**Arabidopsis thaliana At5g25070 – Neurofilament light protein**

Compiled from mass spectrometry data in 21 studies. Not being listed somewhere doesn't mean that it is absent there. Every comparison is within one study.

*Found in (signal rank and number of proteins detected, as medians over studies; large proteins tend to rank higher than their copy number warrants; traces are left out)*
cell suspension culture — #1600 of 4800 (1 study)
leaf epidermis (Arabidopsis thaliana with Fusarium graminearum) — #1600 of 3600 (1 study)
root — #2300 of 7100 (4 studies, 1100 to 4200)
cultured cells — #1600 of 3500 (3 studies, 970 to 3600)
leaf epidermis — #1800 of 3700 (1 study)
shoot — #2600 of 6100 (2 studies, 1100 to 4000)
seedling — #2600 of 5600 (6 studies, 1800 to 3800)
leaf — #2400 of 3700 (1 study)
whole plant — #3500 of 7700 (2 studies, 3000 to 4000)
seed — #4900 of 7800 (1 study)

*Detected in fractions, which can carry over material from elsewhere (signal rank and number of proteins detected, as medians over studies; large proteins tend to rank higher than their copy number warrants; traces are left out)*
cell suspension culture, soluble fraction — #1500 of 6000 (1 study)

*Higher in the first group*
Cvi-0 vs Col-0, imbibed seeds, polysomal fraction — seeds of Arabidopsis thaliana accession Cvi-0 vs seeds of Arabidopsis thaliana accession Col-0 — 3.3-fold (n=3)
96 h white light vs 0 h (etiolated) — whole seedlings of Arabidopsis thaliana Col-0 grown 3 days in the dark — 1.6-fold (n=3)
carbon starvation vs control with carbon, in atg5 knockout — Arabidopsis thaliana plants — 2.2-fold (n=4)
nitrogen starvation vs control with nitrogen, in atg5 knockout — Arabidopsis thaliana plants — 1.5-fold (n=4)
carbon starvation vs control with carbon, in atg7 knockout — Arabidopsis thaliana plants — 1.7-fold (n=4)
nitrogen starvation vs control with nitrogen, in atg7 knockout — Arabidopsis thaliana plants — 1.6-fold (n=4)
carbon starvation vs control with carbon, in atg8 nine-gene mutant — Arabidopsis thaliana plants — 2-fold (n=4)

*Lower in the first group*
imbibed (48 h) vs after-ripened seeds, monosomal fraction — seeds of Arabidopsis thaliana accession Cvi-0 — 2.4-fold (n=3)